Homoserine dehydrogenase (SAOUHSC_01320) in Staphylococcus aureus

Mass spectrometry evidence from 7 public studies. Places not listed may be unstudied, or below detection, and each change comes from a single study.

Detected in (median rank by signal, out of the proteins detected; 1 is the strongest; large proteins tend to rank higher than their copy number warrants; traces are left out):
* cultured cells [rank 690 of 1500 (6 studies, 110 to 1000)]

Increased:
* A549 cell infection environment vs TSB medium — ciprofloxacin-sensitive Staphylococcus aureus (strain NCTC 8325 background) — 2.3-fold (n=3)

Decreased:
* ciprofloxacin-resistant vs ciprofloxacin-sensitive strain, both in TSB medium — ciprofloxacin-resistant Staphylococcus aureus (strain NCTC 8325 background) vs ciprofloxacin-sensitive Staphylococcus aureus (strain NCTC 8325 background) — 1.9-fold (n=3)
* monensin-resistant mutant 1 vs susceptible parent strain — Staphylococcus aureus USA300 JE2 strains grown in Mueller-Hinton broth — 1.7-fold (n=2)
* monensin-resistant mutant 2 vs susceptible parent strain — Staphylococcus aureus USA300 JE2 strains grown in Mueller-Hinton broth — 2.8-fold (n=2)
* monensin-resistant mutant 3 vs susceptible parent strain — Staphylococcus aureus USA300 JE2 strains grown in Mueller-Hinton broth — 2.4-fold (n=2)
* monensin-resistant mutant 4 vs susceptible parent strain — Staphylococcus aureus USA300 JE2 strains grown in Mueller-Hinton broth — 2.5-fold (n=2)
* 3.13 µM I16 vs DMSO, exponential phase — Staphylococcus aureus NCTC 8325 cultures in exponential growth phase — 6.6-fold (n=3)
* 3.13 µM I16 vs DMSO, stationary phase — Staphylococcus aureus NCTC 8325 cultures in stationary growth phase — 10-fold (n=3)